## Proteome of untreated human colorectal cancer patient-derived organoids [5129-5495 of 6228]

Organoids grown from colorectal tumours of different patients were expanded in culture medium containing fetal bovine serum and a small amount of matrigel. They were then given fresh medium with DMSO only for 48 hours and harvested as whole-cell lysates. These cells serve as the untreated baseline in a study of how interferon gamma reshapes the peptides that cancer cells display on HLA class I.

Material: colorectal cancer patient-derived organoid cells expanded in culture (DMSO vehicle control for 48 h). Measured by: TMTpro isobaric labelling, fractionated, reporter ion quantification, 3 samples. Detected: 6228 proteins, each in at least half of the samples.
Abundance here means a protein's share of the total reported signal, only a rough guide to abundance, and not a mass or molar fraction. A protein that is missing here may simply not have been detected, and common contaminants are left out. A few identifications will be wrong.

5129. FAM20B Glycosaminoglycan xylosylkinase	16 ppm
5130. BLM RecQ-like DNA helicase BLM	16 ppm
5131. BLOC1S6 Biogenesis of lysosome-related organelles complex 1 subunit 6	16 ppm
5132. UBR1 E3 ubiquitin-protein ligase UBR1	16 ppm
5133. RAF1 RAF proto-oncogene serine/threonine-protein kinase	16 ppm
5134. TRIAP1 TP53-regulated inhibitor of apoptosis 1	16 ppm
5135. PTBP2 Polypyrimidine tract-binding protein 2	16 ppm
5136. NUDT3 Diphosphoinositol polyphosphate phosphohydrolase 1	16 ppm
5137. TTC5 Tetratricopeptide repeat protein 5	16 ppm
5138. SKI Ski oncogene	16 ppm
5139. MTUS1 Microtubule-associated tumor suppressor 1	16 ppm
5140. TANC1 Protein TANC1	16 ppm
5141. ALG13 UDP-N-acetylglucosamine transferase subunit ALG13	16 ppm
5142. C2orf49 Ashwin	16 ppm
5143. TOMM40L Mitochondrial import receptor subunit TOM40B	16 ppm
5144. ERP27 Endoplasmic reticulum resident protein 27	16 ppm
5145. PRR14 Proline-rich protein 14	16 ppm
5146. ZBTB8OS Protein archease	16 ppm
5147. MRPL2 Large ribosomal subunit protein uL2m	16 ppm
5148. PHKG2 Phosphorylase b kinase gamma catalytic chain, liver/testis isoform	16 ppm
5149. EEF1AKMT4 EEF1A lysine methyltransferase 4	16 ppm
5150. SUOX Sulfite oxidase, mitochondrial	16 ppm
5151. CAMK4 Calcium/calmodulin-dependent protein kinase type IV	16 ppm
5152. CRYBG3 Very large A-kinase anchor protein	16 ppm
5153. TXNL4A Thioredoxin-like protein 4A	15 ppm
5154. CEP350 Centrosome-associated protein 350	15 ppm
5155. COX11 Cytochrome c oxidase assembly protein COX11, mitochondrial	15 ppm
5156. SLC25A40 Mitochondrial glutathione transporter SLC25A40	15 ppm
5157. CASP4 Caspase-4	15 ppm
5158. GON7 EKC/KEOPS complex subunit GON7	15 ppm
5159. TRAPPC4 Trafficking protein particle complex subunit 4	15 ppm
5160. GALC Galactocerebrosidase	15 ppm
5161. LXN Latexin	15 ppm
5162. RBMS1 RNA-binding motif, single-stranded-interacting protein 1	15 ppm
5163. GALNT12 Polypeptide N-acetylgalactosaminyltransferase 12	15 ppm
5164. ANKRD11 Ankyrin repeat domain-containing protein 11	15 ppm
5165. MAP2K6 Dual specificity mitogen-activated protein kinase kinase 6	15 ppm
5166. FBXO7 F-box only protein 7	15 ppm
5167. TMED3 Transmembrane emp24 domain-containing protein 3	15 ppm
5168. CCDC167 Coiled-coil domain-containing protein 167	15 ppm
5169. FAM120B Constitutive coactivator of peroxisome proliferator-activated receptor gamma	15 ppm
5170. MUTYH Adenine DNA glycosylase	15 ppm
5171. TUBAL3 Tubulin alpha chain-like 3	15 ppm
5172. CASP1 Caspase-1	15 ppm
5173. AP5M1 AP-5 complex subunit mu-1	15 ppm
5174. RFX1 MHC class II regulatory factor RFX1	15 ppm
5175. CCNH Cyclin-H	15 ppm
5176. ARSD Arylsulfatase D	15 ppm
5177. NRBF2 Nuclear receptor-binding factor 2	15 ppm
5178. ASF1A Histone chaperone ASF1A	15 ppm
5179. HAUS2 HAUS augmin-like complex subunit 2	15 ppm
5180. ATP11A Phospholipid-transporting ATPase IH	15 ppm
5181. SHB SH2 domain-containing adapter protein B	15 ppm
5182. WDR45 WD repeat domain phosphoinositide-interacting protein 4	15 ppm
5183. CIR1 Corepressor interacting with RBPJ 1	15 ppm
5184. PHF23 PHD finger protein 23	15 ppm
5185. MTCH1 Mitochondrial carrier homolog 1	15 ppm
5186. GMPR2 GMP reductase 2	15 ppm
5187. ARL5B ADP-ribosylation factor-like protein 5B	15 ppm
5188. DSN1 Kinetochore-associated protein DSN1 homolog	15 ppm
5189. TSPYL1 Testis-specific Y-encoded-like protein 1	15 ppm
5190. TTF1 Transcription termination factor 1	15 ppm
5191. CUSTOS Protein CUSTOS	15 ppm
5192. EFCAB14 EF-hand calcium-binding domain-containing protein 14	15 ppm
5193. USP19 Ubiquitin carboxyl-terminal hydrolase 19	15 ppm
5194. AOC1 Diamine oxidase [copper-containing]	15 ppm
5195. HLTF Helicase-like transcription factor	15 ppm
5196. GPATCH11 G patch domain-containing protein 11	15 ppm
5197. ORMDL3 ORM1-like protein 3	15 ppm
5198. FAM118B Protein FAM118B	15 ppm
5199. PRR14L Protein PRR14L	15 ppm
5200. RAD51 DNA repair protein RAD51 homolog 1	15 ppm
5201. ZNF330 Zinc finger protein 330	15 ppm
5202. SLC35F2 Solute carrier family 35 member F2	15 ppm
5203. RYBP RING1 and YY1-binding protein	15 ppm
5204. FBXO3 F-box only protein 3	15 ppm
5205. C19orf25 UPF0449 protein C19orf25	15 ppm
5206. RECQL5 ATP-dependent DNA helicase Q5	15 ppm
5207. HIP1 Huntingtin-interacting protein 1	15 ppm
5208. NAT1 Arylamine N-acetyltransferase 1	15 ppm
5209. RAB11FIP5 Rab11 family-interacting protein 5	15 ppm
5210. COX18 Cytochrome c oxidase assembly protein COX18, mitochondrial	15 ppm
5211. SLAIN2 SLAIN motif-containing protein 2	15 ppm
5212. PRR15L Proline-rich protein 15-like protein	15 ppm
5213. JMJD1C Probable JmjC domain-containing histone demethylation protein 2C	15 ppm
5214. HOMER3 Homer protein homolog 3	15 ppm
5215. GSK3B Glycogen synthase kinase-3 beta	15 ppm
5216. MED6 Mediator of RNA polymerase II transcription subunit 6	15 ppm
5217. PIK3AP1 Phosphoinositide 3-kinase adapter protein 1	15 ppm
5218. RPS6KA5 Ribosomal protein S6 kinase alpha-5	15 ppm
5219. TMEM106B Transmembrane protein 106B	15 ppm
5220. SKA3 Spindle and kinetochore-associated protein 3	14 ppm
5221. ARG2 Arginase-2, mitochondrial	14 ppm
5222. APOBEC3B DNA dC->dU-editing enzyme APOBEC-3B	14 ppm
5223. RAB32 Ras-related protein Rab-32	14 ppm
5224. KLF13 Krueppel-like factor 13	14 ppm
5225. IDO1 Indoleamine 2,3-dioxygenase 1	14 ppm
5226. FAR2 Fatty acyl-CoA reductase 2	14 ppm
5227. PNPLA8 Calcium-independent phospholipase A2-gamma	14 ppm
5228. PDF Peptide deformylase, mitochondrial	14 ppm
5229. NADSYN1 Glutamine-dependent NAD(+) synthetase	14 ppm
5230. PPP2R5C Serine/threonine-protein phosphatase 2A 56 kDa regulatory subunit gamma isoform	14 ppm
5231. ADCK1 AarF domain-containing protein kinase 1	14 ppm
5232. MAP3K7 Mitogen-activated protein kinase kinase kinase 7	14 ppm
5233. SLC12A4 Solute carrier family 12 member 4	14 ppm
5234. CASP3 Caspase-3	14 ppm
5235. NEK3 Serine/threonine-protein kinase Nek3	14 ppm
5236. MTMR10 Myotubularin-related protein 10	14 ppm
5237. AP5Z1 AP-5 complex subunit zeta-1	14 ppm
5238. HDAC6 Protein deacetylase HDAC6	14 ppm
5239. STEAP1 STEAP1 protein	14 ppm
5240. IGFBP2 Insulin-like growth factor-binding protein 2	14 ppm
5241. MTHFSD Methenyltetrahydrofolate synthase domain-containing protein	14 ppm
5242. CLCN3 H(+)/Cl(-) exchange transporter 3	14 ppm
5243. CARD9 Caspase recruitment domain-containing protein 9	14 ppm
5244. TMEM147 BOS complex subunit TMEM147	14 ppm
5245. CA2 Carbonic anhydrase 2	14 ppm
5246. SMPD2 Sphingomyelin phosphodiesterase 2	14 ppm
5247. KAT7 Histone acetyltransferase KAT7	14 ppm
5248. RAPGEF2 Rap guanine nucleotide exchange factor 2	14 ppm
5249. ITGB5 Integrin beta-5	14 ppm
5250. MTURN Maturin	14 ppm
5251. AJUBA LIM domain-containing protein ajuba	14 ppm
5252. FHIT Bis(5'-adenosyl)-triphosphatase	14 ppm
5253. STS Steryl-sulfatase	14 ppm
5254. SLC25A22 Mitochondrial glutamate carrier 1	14 ppm
5255. COL4A5 Collagen alpha-5(IV) chain	14 ppm
5256. TRIM65 E3 ubiquitin-protein ligase TRIM65	14 ppm
5257. FHIP1B FHF complex subunit HOOK-interacting protein 1B	14 ppm
5258. R3HCC1L Coiled-coil domain-containing protein R3HCC1L	14 ppm
5259. ZNF592 Zinc finger protein 592	14 ppm
5260. TIMM29 Mitochondrial import inner membrane translocase subunit Tim29	14 ppm
5261. CFL2 Cofilin-2	14 ppm
5262. C19orf47 Uncharacterized protein C19orf47	14 ppm
5263. IFT20 Intraflagellar transport protein 20 homolog	14 ppm
5264. MPHOSPH6 M-phase phosphoprotein 6	14 ppm
5265. ABRAXAS2 BRISC complex subunit Abraxas 2	14 ppm
5266. BICRA BRD4-interacting chromatin-remodeling complex-associated protein	14 ppm
5267. ATP5MJ ATP synthase F(0) complex subunit j, mitochondrial	14 ppm
5268. SPCS1 Signal peptidase complex subunit 1	14 ppm
5269. PLSCR1 Phospholipid scramblase 1	14 ppm
5270. EXOC6B Exocyst complex component 6B	14 ppm
5271. ARRB1 Beta-arrestin-1	14 ppm
5272. MED15 Mediator of RNA polymerase II transcription subunit 15	14 ppm
5273. CRABP2 Cellular retinoic acid-binding protein 2	14 ppm
5274. ATAD2B ATPase family AAA domain-containing protein 2B	14 ppm
5275. MRPL21 Large ribosomal subunit protein bL21m	14 ppm
5276. AP4E1 AP-4 complex subunit epsilon-1	14 ppm
5277. MFN1 Mitofusin-1	14 ppm
5278. NUP42 Nucleoporin NUP42	14 ppm
5279. RMDN2 Regulator of microtubule dynamics protein 2	14 ppm
5280. RANGRF Ran guanine nucleotide release factor	14 ppm
5281. TMC4 Voltage-gated chloride channel TMC4	14 ppm
5282. LIMD1 LIM domain-containing protein 1	14 ppm
5283. CPSF4 Cleavage and polyadenylation specificity factor subunit 4	13 ppm
5284. MBD4 Methyl-CpG-binding domain protein 4	13 ppm
5285. DLGAP5 Disks large-associated protein 5	13 ppm
5286. MLLT1 Protein ENL	13 ppm
5287. TRADD Tumor necrosis factor receptor type 1-associated DEATH domain protein	13 ppm
5288. PHKA1 Phosphorylase b kinase regulatory subunit alpha, skeletal muscle isoform	13 ppm
5289. CDX2 Homeobox protein CDX-2	13 ppm
5290. BIRC2 Baculoviral IAP repeat-containing protein 2	13 ppm
5291. HSCB Iron-sulfur cluster co-chaperone protein HscB	13 ppm
5292. FBXL6 F-box/LRR-repeat protein 6	13 ppm
5293. MAGI1 Membrane-associated guanylate kinase, WW and PDZ domain-containing protein 1	13 ppm
5294. C6orf47 Uncharacterized protein C6orf47	13 ppm
5295. FBXO30 F-box only protein 30	13 ppm
5296. ZNF24 Zinc finger protein 24	13 ppm
5297. COG8 Conserved oligomeric Golgi complex subunit 8	13 ppm
5298. METTL5 rRNA N(6)-adenosine-methyltransferase METTL5	13 ppm
5299. TMEM186 Transmembrane protein 186	13 ppm
5300. RBM4 RNA-binding protein 4	13 ppm
5301. CCND2 G1/S-specific cyclin-D2	13 ppm
5302. SMYD4 Protein-lysine N-methyltransferase SMYD4	13 ppm
5303. NSD3 Histone-lysine N-methyltransferase NSD3	13 ppm
5304. KCTD3 BTB/POZ domain-containing protein KCTD3	13 ppm
5305. TMEM70 Transmembrane protein 70, mitochondrial	13 ppm
5306. RIT1 GTP-binding protein Rit1	13 ppm
5307. NFKBIE NF-kappa-B inhibitor epsilon	13 ppm
5308. FAM98C Protein FAM98C	13 ppm
5309. TRABD2A Metalloprotease TIKI1	13 ppm
5310. ANAPC5 Anaphase-promoting complex subunit 5	13 ppm
5311. FAM174B Membrane protein FAM174B	13 ppm
5312. F8A1 40-kDa huntingtin-associated protein	13 ppm
5313. ACTR1B Beta-centractin	13 ppm
5314. SPATS2 Spermatogenesis-associated serine-rich protein 2	13 ppm
5315. C1GALT1 Glycoprotein-N-acetylgalactosamine 3-beta-galactosyltransferase 1	13 ppm
5316. FAM32A Protein FAM32A	13 ppm
5317. MED1 Mediator of RNA polymerase II transcription subunit 1	13 ppm
5318. KIFAP3 Kinesin-associated protein 3	13 ppm
5319. ARHGEF18 Rho guanine nucleotide exchange factor 18	13 ppm
5320. PLPP6 Polyisoprenoid diphosphate/phosphate phosphohydrolase PLPP6	13 ppm
5321. HMCN1 Hemicentin-1	13 ppm
5322. EPM2AIP1 EPM2A-interacting protein 1	13 ppm
5323. AAK1 AP2-associated protein kinase 1	13 ppm
5324. FBLN1 Fibulin-1	13 ppm
5325. MOCS2 Molybdopterin synthase catalytic subunit	13 ppm
5326. MRM1 rRNA methyltransferase 1, mitochondrial	13 ppm
5327. LRRC75A Leucine-rich repeat-containing protein 75A	13 ppm
5328. KIF14 Kinesin-like protein KIF14	13 ppm
5329. CNOT4 CCR4-NOT transcription complex subunit 4	13 ppm
5330. CCDC71L Coiled-coil domain-containing protein 71L	13 ppm
5331. SLC44A2 Choline transporter-like protein 2	13 ppm
5332. RBM15B Putative RNA-binding protein 15B	13 ppm
5333. PPM1H Protein phosphatase 1H	13 ppm
5334. ZCRB1 Zinc finger CCHC-type and RNA-binding motif-containing protein 1	13 ppm
5335. EVI5 Ecotropic viral integration site 5 protein homolog	13 ppm
5336. ALG10 Dol-P-Glc:Glc(2)Man(9)GlcNAc(2)-PP-Dol alpha-1,2-glucosyltransferase	13 ppm
5337. ZC2HC1A Zinc finger C2HC domain-containing protein 1A	13 ppm
5338. SLC30A5 Proton-coupled zinc antiporter SLC30A5	13 ppm
5339. SPNS1 Protein spinster homolog 1	13 ppm
5340. PIK3CB Phosphatidylinositol 4,5-bisphosphate 3-kinase catalytic subunit beta isoform	13 ppm
5341. MRM3 rRNA methyltransferase 3, mitochondrial	13 ppm
5342. PAAF1 Proteasomal ATPase-associated factor 1	13 ppm
5343. USP12 Ubiquitin carboxyl-terminal hydrolase 12	13 ppm
5344. RIOK3 Serine/threonine-protein kinase RIO3	13 ppm
5345. ANKRD13A Ankyrin repeat domain-containing protein 13A	13 ppm
5346. CDK17 Cyclin-dependent kinase 17	13 ppm
5347. LMF2 Lipase maturation factor 2	13 ppm
5348. VMA22 Vacuolar ATPase assembly protein VMA22	13 ppm
5349. RNF170 E3 ubiquitin-protein ligase RNF170	13 ppm
5350. MBP Myelin basic protein	13 ppm
5351. DCAF16 DDB1- and CUL4-associated factor 16	13 ppm
5352. PCDH1 Protocadherin-1	12 ppm
5353. SPPL2A Signal peptide peptidase-like 2A	12 ppm
5354. TFE3 Transcription factor E3	12 ppm
5355. PRAP1 Proline-rich acidic protein 1	12 ppm
5356. YY1 Transcriptional repressor protein YY1	12 ppm
5357. NSMCE1 Non-structural maintenance of chromosomes element 1 homolog	12 ppm
5358. CASP10 Caspase-10	12 ppm
5359. PLLP Plasmolipin	12 ppm
5360. LZTS3 Leucine zipper putative tumor suppressor 3	12 ppm
5361. RCOR3 REST corepressor 3	12 ppm
5362. MX2 Interferon-induced GTP-binding protein Mx2	12 ppm
5363. LCN2 Neutrophil gelatinase-associated lipocalin	12 ppm
5364. GSDMB Gasdermin-B	12 ppm
5365. NXN Nucleoredoxin	12 ppm
5366. NCOA3 Nuclear receptor coactivator 3	12 ppm
5367. CEP63 Centrosomal protein of 63 kDa	12 ppm
5368. SEC61G Protein transport protein Sec61 subunit gamma	12 ppm
5369. NME3 Nucleoside diphosphate kinase 3	12 ppm
5370. COL6A1 Collagen alpha-1(VI) chain	12 ppm
5371. SLC6A9 Sodium- and chloride-dependent glycine transporter 1	12 ppm
5372. NRM Nurim	12 ppm
5373. GLIPR2 Golgi-associated plant pathogenesis-related protein 1	12 ppm
5374. TRAPPC5 Trafficking protein particle complex subunit 5	12 ppm
5375. MTG1 Mitochondrial ribosome-associated GTPase 1	12 ppm
5376. SMG7 Nonsense-mediated mRNA decay factor SMG7	12 ppm
5377. ETS2 Protein C-ets-2	12 ppm
5378. ZCCHC7 Zinc finger CCHC domain-containing protein 7	12 ppm
5379. ARRB2 Beta-arrestin-2	12 ppm
5380. ATP6V0C V-type proton ATPase 16 kDa proteolipid subunit c	12 ppm
5381. MAEA E3 ubiquitin-protein transferase MAEA	12 ppm
5382. AKAP11 A-kinase anchor protein 11	12 ppm
5383. NFKBIL1 NF-kappa-B inhibitor-like protein 1	12 ppm
5384. DYRK1A Dual specificity tyrosine-phosphorylation-regulated kinase 1A	12 ppm
5385. RASSF7 Ras association domain-containing protein 7	12 ppm
5386. MED21 Mediator of RNA polymerase II transcription subunit 21	12 ppm
5387. RNF6 E3 ubiquitin-protein ligase RNF6	12 ppm
5388. VGLL4 Transcription cofactor vestigial-like protein 4	12 ppm
5389. APBB2 Amyloid beta precursor protein binding family B member 2	12 ppm
5390. GAL3ST2 Galactose-3-O-sulfotransferase 2	12 ppm
5391. SMARCD1 SWI/SNF-related matrix-associated actin-dependent regulator of chromatin subfamily D member 1	12 ppm
5392. CIAO2B Cytosolic iron-sulfur assembly component 2B	12 ppm
5393. FLRT3 Leucine-rich repeat transmembrane protein FLRT3	12 ppm
5394. POLR3D DNA-directed RNA polymerase III subunit RPC4	12 ppm
5395. BCLAF3 BCLAF1 and THRAP3 family member 3	12 ppm
5396. CRIP1 Cysteine-rich protein 1	12 ppm
5397. DTNB Dystrobrevin beta	12 ppm
5398. KCTD5 BTB/POZ domain-containing protein KCTD5	12 ppm
5399. DPY30 Protein dpy-30 homolog	12 ppm
5400. SEMA4D Semaphorin-4D	12 ppm
5401. CTSS Cathepsin S	12 ppm
5402. TRIM3 Tripartite motif-containing protein 3	12 ppm
5403. IFITM3 Interferon-induced transmembrane protein 3	12 ppm
5404. LRRC8A Volume-regulated anion channel subunit LRRC8A	12 ppm
5405. GMEB2 Glucocorticoid modulatory element-binding protein 2	12 ppm
5406. RHBDF2 Inactive rhomboid protein 2	12 ppm
5407. CEP290 Centrosomal protein of 290 kDa	12 ppm
5408. MLST8 Target of rapamycin complex subunit LST8	12 ppm
5409. MYO19 Unconventional myosin-XIX	12 ppm
5410. RPL26 Large ribosomal subunit protein uL24	12 ppm
5411. SEMA4B Semaphorin-4B	12 ppm
5412. SIRPA Tyrosine-protein phosphatase non-receptor type substrate 1	12 ppm
5413. USE1 Vesicle transport protein USE1	12 ppm
5414. PARP10 Protein mono-ADP-ribosyltransferase PARP10	12 ppm
5415. AP1AR AP-1 complex-associated regulatory protein	12 ppm
5416. WASL Actin nucleation-promoting factor WASL	12 ppm
5417. NADK NAD kinase	12 ppm
5418. TMEM263 Transmembrane protein 263	12 ppm
5419. PTAR1 Protein prenyltransferase alpha subunit repeat-containing protein 1	11 ppm
5420. ANO10 Anoctamin-10	11 ppm
5421. LZTS2 Leucine zipper putative tumor suppressor 2	11 ppm
5422. RAB11FIP4 Rab11 family-interacting protein 4	11 ppm
5423. PGS1 CDP-diacylglycerol--glycerol-3-phosphate 3-phosphatidyltransferase, mitochondrial	11 ppm
5424. PIGU GPI-anchor transamidase component PIGU	11 ppm
5425. FAM3A Protein FAM3A	11 ppm
5426. BANP Protein BANP	11 ppm
5427. SAMD1 Sterile alpha motif domain-containing protein 1	11 ppm
5428. DENND10 DENN domain-containing protein 10	11 ppm
5429. SUPT7L STAGA complex 65 subunit gamma	11 ppm
5430. NEMP1 Nuclear envelope integral membrane protein 1	11 ppm
5431. RAB15 Ras-related protein Rab-15	11 ppm
5432. MTM1 Myotubularin	11 ppm
5433. SECISBP2 Selenocysteine insertion sequence-binding protein 2	11 ppm
5434. MIB1 E3 ubiquitin-protein ligase MIB1	11 ppm
5435. POP4 Ribonuclease P protein subunit p29	11 ppm
5436. TM9SF1 Transmembrane 9 superfamily member 1	11 ppm
5437. AGAP3 Arf-GAP with GTPase, ANK repeat and PH domain-containing protein 3	11 ppm
5438. BTN2A1 Butyrophilin subfamily 2 member A1	11 ppm
5439. ZNF143 Zinc finger protein 143	11 ppm
5440. SYTL2 Synaptotagmin-like protein 2	11 ppm
5441. NCAPD3 Condensin-2 complex subunit D3	11 ppm
5442. ATRIP ATR-interacting protein	11 ppm
5443. SHARPIN Sharpin	11 ppm
5444. UQCC4 Ubiquinol-cytochrome c reductase complex assembly factor 4	11 ppm
5445. CTSL Procathepsin L	11 ppm
5446. C1orf226 Uncharacterized protein C1orf226	11 ppm
5447. DHX35 Probable ATP-dependent RNA helicase DHX35	11 ppm
5448. EP300 Histone acetyltransferase p300	11 ppm
5449. DAB2IP Disabled homolog 2-interacting protein	11 ppm
5450. SETMAR Histone-lysine N-methyltransferase SETMAR	11 ppm
5451. WWC3 Protein WWC3	11 ppm
5452. IL2RG Cytokine receptor common subunit gamma	11 ppm
5453. NCAPG2 Condensin-2 complex subunit G2	11 ppm
5454. MYO1F Unconventional myosin-If	11 ppm
5455. HSDL1 Inactive hydroxysteroid dehydrogenase-like protein 1	11 ppm
5456. R3HDM1 R3H domain-containing protein 1	11 ppm
5457. SPECC1 Cytospin-B	11 ppm
5458. MT-ATP6 ATP synthase F(0) complex subunit a	11 ppm
5459. CXXC1 CXXC-type zinc finger protein 1	11 ppm
5460. SH3PXD2B SH3 and PX domain-containing protein 2B	11 ppm
5461. CEP170 Centrosomal protein of 170 kDa	11 ppm
5462. SFXN2 Sideroflexin-2	11 ppm
5463. JUNB Transcription factor JunB	11 ppm
5464. MIEF1 Mitochondrial dynamics protein MIEF1	11 ppm
5465. INTS8 Integrator complex subunit 8	11 ppm
5466. KMT2C Histone-lysine N-methyltransferase 2C	11 ppm
5467. POLG2 DNA polymerase subunit gamma-2	11 ppm
5468. NCAPH2 Condensin-2 complex subunit H2	11 ppm
5469. MOCOS Molybdenum cofactor sulfurase	11 ppm
5470. ACTR8 Actin-related protein 8	11 ppm
5471. KIF22 Kinesin-like protein KIF22	11 ppm
5472. PHRF1 PHD and RING finger domain-containing protein 1	11 ppm
5473. SLC26A6 Solute carrier family 26 member 6	11 ppm
5474. CKS1B Cyclin-dependent kinases regulatory subunit 1	11 ppm
5475. MSL1 Male-specific lethal 1 homolog	11 ppm
5476. MRPL18 Large ribosomal subunit protein uL18m	11 ppm
5477. USF1 Upstream stimulatory factor 1	11 ppm
5478. MAP7D1 MAP7 domain-containing protein 1	11 ppm
5479. ZC3HAV1L Zinc finger CCCH-type antiviral protein 1-like	11 ppm
5480. AIDA Axin interactor, dorsalization-associated protein	11 ppm
5481. LENG1 Leukocyte receptor cluster member 1	11 ppm
5482. CGREF1 Cell growth regulator with EF hand domain protein 1	11 ppm
5483. TRIM22 E3 ubiquitin-protein ligase TRIM22	11 ppm
5484. SMCR8 Guanine nucleotide exchange protein SMCR8	11 ppm
5485. SLC6A6 Sodium- and chloride-dependent taurine transporter	11 ppm
5486. ASAP1 Arf-GAP with SH3 domain, ANK repeat and PH domain-containing protein 1	11 ppm
5487. ANAPC16 Anaphase-promoting complex subunit 16	11 ppm
5488. ADAT1 tRNA-specific adenosine deaminase 1	11 ppm
5489. SDC4 Syndecan-4	11 ppm
5490. LANCL1 Glutathione S-transferase LANCL1	11 ppm
5491. FNDC3B Fibronectin type III domain-containing protein 3B	11 ppm
5492. BOLA3 BolA-like protein 3	11 ppm
5493. ANO6 Anoctamin-6	11 ppm
5494. IKBKB Inhibitor of nuclear factor kappa-B kinase subunit beta	11 ppm
5495. SNX7 Sorting nexin-7	11 ppm